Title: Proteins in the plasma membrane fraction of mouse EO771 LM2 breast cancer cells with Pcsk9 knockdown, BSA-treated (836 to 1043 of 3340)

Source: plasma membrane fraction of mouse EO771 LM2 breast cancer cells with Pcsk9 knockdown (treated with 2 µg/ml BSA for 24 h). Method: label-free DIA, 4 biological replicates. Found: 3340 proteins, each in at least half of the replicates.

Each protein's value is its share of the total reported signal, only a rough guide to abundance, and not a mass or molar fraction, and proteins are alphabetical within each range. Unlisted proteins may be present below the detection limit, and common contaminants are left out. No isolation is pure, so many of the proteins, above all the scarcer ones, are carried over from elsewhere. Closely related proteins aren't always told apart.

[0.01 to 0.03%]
  Aak1, AP2-associated protein kinase 1; known location: cell membrane and membrane
  Abcd3, ATP-binding cassette sub-family D member 3; known location: peroxisome
  Acly, ATP-citrate synthase; known location: cytoplasm and cytosol
  Acot7, Cytosolic acyl coenzyme A thioester hydrolase; known location: cytoplasm and cytosol
  Actl6a, Actin-like protein 6A; known location: nucleus
  Adam10, Disintegrin and metalloproteinase domain-containing protein 10; known location: cell membrane and Golgi
  Adam17, Disintegrin and metalloproteinase domain-containing protein 17; known location: cell membrane and secreted
  Adsl, Adenylosuccinate lyase
  Aebp1, Adipocyte enhancer-binding protein 1; known location: secreted and cytoplasm
  Aimp2, Aminoacyl tRNA synthase complex-interacting multifunctional protein 2; known location: cytoplasm and cytosol
  Ankh, Mineralization regulator ANKH; known location: cell membrane
  Anxa6, Annexin A6; known location: cytoplasm and melanosome
  Arcn1, Coatomer subunit delta; known location: cytoplasm and Golgi
  Arf4, ADP-ribosylation factor 4; known location: Golgi and membrane
  Arpc5l, Actin-related protein 2/3 complex subunit 5-like protein; known location: cytoplasm and cytoskeleton
  Atp5f1c, ATP synthase F(1) complex subunit gamma, mitochondrial; known location: mitochondrion
  Atp5f1d, ATP synthase F(1) complex subunit delta, mitochondrial; known location: mitochondrion
  Bag6, Large proline-rich protein BAG6; known location: cytoplasm and cytosol
  Bin1, Myc box-dependent-interacting protein 1; known location: nucleus and cytoplasm
  Bmp2k, BMP-2-inducible protein kinase; known location: nucleus
  Bri3bp, BRI3-binding protein; known location: mitochondrion
  Camk2d, Calcium/calmodulin-dependent protein kinase type II subunit delta; known location: cell membrane and sarcolemma
  Camk2g, Calcium/calmodulin-dependent protein kinase type II subunit gamma; known location: sarcoplasmic reticulum membrane
  Capn5, Calpain-5
  Cat, Catalase; known location: peroxisome
  Chmp3, Charged multivesicular body protein 3; known location: cytoplasm and cytosol
  Chp1, Calcineurin B homologous protein 1; known location: nucleus and cytoplasm
  Ckap5, Cytoskeleton-associated protein 5
  Clcn7, H(+)/Cl(-) exchange transporter 7; known location: lysosome
  Cnbp, CCHC-type zinc finger nucleic acid binding protein; known location: nucleus and cytoplasm
  Cndp2, Cytosolic non-specific dipeptidase; known location: cytoplasm
  Cnpy2, Protein canopy homolog 2; known location: endoplasmic reticulum
  Colgalt1, Procollagen galactosyltransferase 1; known location: endoplasmic reticulum
  Copb1, Coatomer subunit beta; known location: cytoplasm and Golgi
  Copg1, Coatomer subunit gamma-1; known location: cytoplasm and cytosol
  Cops8, COP9 signalosome complex subunit 8; known location: cytoplasm and nucleus
  Csrp1, Cysteine and glycine-rich protein 1; known location: nucleus
  Ctnnd1, Catenin delta-1; known location: cell junction and adherens junction
  Ctsb, Cathepsin B; known location: lysosome and melanosome
  Cul5, Cullin-5; known location: nucleus
  Cyb5b, Cytochrome b5 type B; known location: mitochondrion
  Cyb5r3, NADH-cytochrome b5 reductase 3; known location: endoplasmic reticulum and mitochondrion
  Cyrib, CYFIP-related Rac1 interactor B; known location: membrane and mitochondrion
  Daam1, Disheveled-associated activator of morphogenesis 1; known location: cytoplasm and cytoskeleton
  Ddx6, Probable ATP-dependent RNA helicase DDX6; known location: cytoplasm and p-body
  Dnajb11, DnaJ homolog subfamily B member 11; known location: endoplasmic reticulum
  Dnajc13, DnaJ heat shock protein family (Hsp40) member C13
  Dnm2, Dynamin GTPase
  Dnpep, Aspartyl aminopeptidase; known location: cytoplasm
  Dpysl2, Dihydropyrimidinase-related protein 2; known location: cytoplasm and cytosol
  Dusp9, Dual specificity protein phosphatase
  Edc4, Enhancer of mRNA-decapping protein 4; known location: cytoplasm and p-body
  Ehd1, EH domain-containing protein 1; known location: recycling endosome membrane and early endosome membrane
  Ehd4, EH domain-containing protein 4; known location: early endosome membrane and recycling endosome membrane
  Eif3f, Eukaryotic translation initiation factor 3 subunit F; known location: cytoplasm
  Eif4g1, Eukaryotic translation initiation factor 4 gamma 1; known location: cytoplasm and nucleus
  Eif4h, Eukaryotic translation initiation factor 4H; known location: cytoplasm and perinuclear region
  Eloc, Elongin-C; known location: nucleus
  Emc1, ER membrane protein complex subunit 1; known location: endoplasmic reticulum
  Emd, Emerin; known location: nucleus
  Emilin2, EMILIN-2; known location: secreted and extracellular space
  Emp2, Epithelial membrane protein 2; known location: Golgi and cell membrane
  Ephx1, Epoxide hydrolase 1; known location: microsome membrane and endoplasmic reticulum
  Eps15l1, Epidermal growth factor receptor substrate 15-like 1; known location: cell membrane and nucleus
  Eps8, Epidermal growth factor receptor kinase substrate 8; known location: cytoplasm and cell cortex
  Erh, Enhancer of rudimentary homolog; known location: nucleus
  Etfa, Electron transfer flavoprotein subunit alpha, mitochondrial; known location: mitochondrion
  Ewsr1, RNA-binding protein EWS; known location: nucleus and cytoplasm
  Fdps, Farnesyl pyrophosphate synthase; known location: cytoplasm
  Fkbp5, Peptidyl-prolyl cis-trans isomerase FKBP5; known location: cytoplasm and nucleus
  Flvcr1, Choline/ethanolamine transporter FLVCR1; known location: cell membrane and mitochondrion
  Fmnl2, Formin-like protein 2
  Fxr1, RNA-binding protein FXR1; known location: cytoplasm and cytoplasmic ribonucleoprotein granule
  Gapvd1, GTPase-activating protein and VPS9 domain-containing protein 1; known location: membrane and endosome
  Gba1, Lysosomal acid glucosylceramidase; known location: lysosome
  Gemin5, Gem-associated protein 5
  Get3, ATPase GET3; known location: cytoplasm and endoplasmic reticulum
  Glg1, Golgi apparatus protein 1; known location: cell membrane and Golgi
  Glrx3, Glutaredoxin-3; known location: cytoplasm and cytosol
  Gna11, Guanine nucleotide-binding protein subunit alpha-11; known location: cell membrane and cytoplasm
  Gna15, Guanine nucleotide-binding protein subunit alpha-15
  Gng2, Guanine nucleotide-binding protein G(I)/G(S)/G(O) subunit gamma-2; known location: cell membrane
  Gprc5a, Retinoic acid-induced protein 3; known location: cell membrane
  Gspt1, Eukaryotic peptide chain release factor GTP-binding subunit ERF3A
  Hadhb, Trifunctional enzyme subunit beta, mitochondrial; known location: mitochondrion and endoplasmic reticulum
  Hat1, Histone acetyltransferase type B catalytic subunit; known location: nucleus and mitochondrion
  Heatr3, HEAT repeat-containing protein 3
  Hint1, Adenosine 5'-monophosphoramidase HINT1; known location: cytoplasm and nucleus
  Hnrnpa0, Heterogeneous nuclear ribonucleoprotein A0; known location: nucleus
  Hras, GTPase HRas; known location: cell membrane and Golgi
  Hsd17b4, Peroxisomal multifunctional enzyme type 2; known location: peroxisome
  Icam1, Intercellular adhesion molecule 1; known location: membrane
  Ipo4, Importin-4; known location: cytoplasm and nucleus
  Ipo7, Importin-7; known location: cytoplasm and nucleus
  Itsn2, Intersectin-2
  Khdrbs1, KH domain-containing, RNA-binding, signal transduction-associated protein 1; known location: nucleus and cytoplasm
  Lap3, Cytosol aminopeptidase; known location: cytoplasm
  Lmna, Prelamin-A/C; known location: nucleus and nucleoplasm
  Lonp1, Lon protease homolog, mitochondrial; known location: mitochondrion
  Lrp1, Prolow-density lipoprotein receptor-related protein 1; known location: cell membrane and membrane
  Macf1, Microtubule-actin cross-linking factor 1
  Mcm2, DNA replication licensing factor MCM2; known location: nucleus and chromosome
  Mcm5, DNA replication licensing factor MCM5; known location: nucleus and chromosome
  Mpzl1, Myelin protein zero-like protein 1; known location: membrane
  Mtco2, Cytochrome c oxidase subunit 2; known location: mitochondrion
  Mvp, Major vault protein; known location: cytoplasm and nucleus
  Napg, Gamma-soluble NSF attachment protein; known location: membrane and Golgi
  Nav1, Neuron navigator 1; known location: cytoplasm and cytoskeleton
  Ndufa4, Cytochrome c oxidase subunit NDUFA4; known location: mitochondrion
  Nedd4l, HECT-type E3 ubiquitin transferase
  Npc1, NPC intracellular cholesterol transporter 1; known location: late endosome membrane and lysosome
  Npm3, Nucleoplasmin-3; known location: nucleus and nucleolus
  Parva, Alpha-parvin; known location: cell junction and focal adhesion
  Pdcl3, Phosducin-like protein 3; known location: cytoplasm and perinuclear region
  Pdgfra, Platelet-derived growth factor receptor alpha; known location: cell membrane and cell projection
  Pdxdc1, Pyridoxal-dependent decarboxylase domain-containing protein 1
  Pfdn4, Prefoldin subunit 4
  Pfdn5, Prefoldin subunit 5; known location: nucleus
  Piezo1, Piezo-type mechanosensitive ion channel component
  Pip4p2, Type 2 phosphatidylinositol 4,5-bisphosphate 4-phosphatase; known location: late endosome membrane and lysosome
  Plod2, Procollagen-lysine,2-oxoglutarate 5-dioxygenase 2; known location: rough endoplasmic reticulum membrane
  Ppp1cc, Serine/threonine-protein phosphatase PP1-gamma catalytic subunit; known location: cytoplasm and nucleus
  Ppp3ca, Protein phosphatase 3 catalytic subunit alpha; known location: cytoplasm and cell membrane
  Ppp4c, Serine/threonine-protein phosphatase 4 catalytic subunit; known location: cytoplasm and nucleus
  Prdx3, Thioredoxin-dependent peroxide reductase, mitochondrial; known location: mitochondrion and cytoplasm
  Prpsap1, Phosphoribosyl pyrophosphate synthase-associated protein 1
  Psap, Prosaposin; known location: secreted and lysosome
  Psma2, Proteasome subunit alpha type-2; known location: cytoplasm and nucleus
  Psma4, Proteasome subunit alpha type-4; known location: cytoplasm and nucleus
  Psmb2, Proteasome subunit beta type-2; known location: cytoplasm and nucleus
  Psmc4, 26S proteasome regulatory subunit 6B; known location: cytoplasm and nucleus
  Psmc6, 26S proteasome regulatory subunit 10B; known location: cytoplasm and nucleus
  Psmd5, 26S proteasome non-ATPase regulatory subunit 5
  Psmd6, 26S proteasome non-ATPase regulatory subunit 6
  Psme3, Proteasome activator complex subunit 3; known location: nucleus and cytoplasm
  Ptgr3, Prostaglandin reductase-3; known location: peroxisome
  Ptpn1, Tyrosine-protein phosphatase non-receptor type 1; known location: endoplasmic reticulum
  Ptpn23, Tyrosine-protein phosphatase non-receptor type 23; known location: nucleus and cytoplasm
  Q8C708, Transmembrane protein C16orf54 homolog; known location: membrane
  Rab31, Ras-related protein Rab-31; known location: early endosome and Golgi
  Rab4a, Ras-related protein Rab-4A; known location: membrane and cytoplasm
  Rad23b, UV excision repair protein RAD23 homolog B; known location: nucleus and cytoplasm
  Ranbp1, Ran-specific GTPase-activating protein
  Rcc2, Protein RCC2; known location: nucleus and nucleolus
  Rcn2, Reticulocalbin-2; known location: endoplasmic reticulum
  Rdh11, Retinol dehydrogenase 11; known location: endoplasmic reticulum
  Rpa2, Replication protein A 32 kDa subunit; known location: nucleus and pml body
  Rpn1, Dolichyl-diphosphooligosaccharide--protein glycosyltransferase subunit 1; known location: endoplasmic reticulum
  Rpn2, Dolichyl-diphosphooligosaccharide--protein glycosyltransferase subunit 2; known location: endoplasmic reticulum
  Rps15, Small ribosomal subunit protein uS19; known location: cytoplasm
  Rps20, Small ribosomal subunit protein uS10; known location: cytoplasm
  Rraga, Ras-related GTP-binding protein A; known location: cytoplasm and nucleus
  Rragc, Ras-related GTP-binding protein C; known location: cytoplasm and nucleus
  Scamp4, Secretory carrier-associated membrane protein 4; known location: membrane
  Sec62, Translocation protein SEC62; known location: endoplasmic reticulum
  Septin11, Septin-11; known location: cytoplasm and cytoskeleton
  Serinc3, Serine incorporator 3; known location: cell membrane and Golgi
  Serpinb6, Serpin B6; known location: cytoplasm
  Sfxn1, Sideroflexin-1; known location: mitochondrion
  Shc1, SHC-transforming protein 1; known location: cytoplasm and cell junction
  Slc19a1, Reduced folate transporter; known location: cell membrane and apical cell membrane
  Slc2a3, Solute carrier family 2, facilitated glucose transporter member 3; known location: cell membrane and perikaryon
  Slc39a6, Zinc transporter ZIP6; known location: cell membrane and cell projection
  Slc7a6, Y+L amino acid transporter 2; known location: cell membrane
  Smc3, Structural maintenance of chromosomes protein 3; known location: nucleus and chromosome
  Smc4, Structural maintenance of chromosomes protein 4; known location: nucleus and cytoplasm
  Snx12, Sorting nexin-12; known location: membrane
  Snx27, Sorting nexin-27; known location: early endosome membrane and cytoplasm
  Spart, Spartin; known location: cytoplasm and midbody
  Sptan1, Spectrin alpha chain, non-erythrocytic 1; known location: cytoplasm and cytoskeleton
  Srpra, Signal recognition particle receptor subunit alpha; known location: endoplasmic reticulum
  Ssb, Lupus La protein homolog; known location: nucleus
  Ssr3, Translocon-associated protein subunit gamma; known location: endoplasmic reticulum
  Stx8, Syntaxin-8; known location: membrane
  Sucla2, Succinate--CoA ligase [ADP-forming] subunit beta, mitochondrial; known location: mitochondrion
  Taldo1, Transaldolase; known location: nucleus and cytoplasm
  Tbc1d10a, TBC1 domain family member 10A; known location: cell projection and microvillus
  Tes, Testin
  Timm13, Mitochondrial import inner membrane translocase subunit Tim13; known location: mitochondrion
  Tm4sf1, Transmembrane 4 L6 family member 1; known location: membrane
  Tmed9, Transmembrane emp24 domain-containing protein 9; known location: endoplasmic reticulum and Golgi
  Tmem176a, Transmembrane protein 176A; known location: membrane
  Tmem192, Transmembrane protein 192; known location: lysosome and late endosome
  Tmem33, Transmembrane protein 33; known location: endoplasmic reticulum and melanosome
  Tmem43, Transmembrane protein 43; known location: endoplasmic reticulum and nucleus
  Tmem63a, Mechanosensitive cation channel TMEM63A; known location: lysosome and early endosome membrane
  Tmx3, Protein disulfide-isomerase TMX3; known location: endoplasmic reticulum
  Top1, DNA topoisomerase 1; known location: nucleus and nucleolus
  Tpm2, Tropomyosin beta chain; known location: cytoplasm and cytoskeleton
  Tpp2, Tripeptidyl-peptidase 2; known location: cytoplasm and nucleus
  Trap1, Heat shock protein 75 kDa, mitochondrial; known location: mitochondrion
  Trim28, Transcription intermediary factor 1-beta; known location: nucleus
  Triobp, TRIO and F-actin-binding protein; known location: nucleus and cytoplasm
  Trip10, Cdc42-interacting protein 4; known location: cytoplasm and cytoskeleton
  Tspan4, Tetraspanin-4; known location: membrane
  Ttll12, Tubulin--tyrosine ligase-like protein 12; known location: cytoplasm and midbody
  Ubr4, E3 ubiquitin-protein ligase UBR4; known location: cytoplasm and cytoskeleton
  Ubtf, Nucleolar transcription factor 1; known location: nucleus and nucleolus
  Uchl5, Ubiquitin carboxyl-terminal hydrolase isozyme L5; known location: cytoplasm and nucleus
  Uevld, Ubiquitin-conjugating enzyme E2 variant 3
  Upf1, Regulator of nonsense transcripts 1; known location: cytoplasm and p-body
  Vma21, Vacuolar ATPase assembly integral membrane protein Vma21; known location: endoplasmic reticulum and cytoplasmic vesicle
  Vps28, Vacuolar protein sorting-associated protein 28 homolog; known location: cell membrane and late endosome membrane
  Vps29, Vacuolar protein sorting-associated protein 29; known location: cytoplasm and membrane
  Vps4a, Vacuolar protein sorting-associated protein 4A; known location: late endosome membrane and midbody
  Wasf2, Actin-binding protein WASF2; known location: cytoplasm and cytoskeleton
  Wwp2, NEDD4-like E3 ubiquitin-protein ligase WWP2; known location: nucleus
  Zdhhc20, Palmitoyltransferase ZDHHC20; known location: Golgi and cell membrane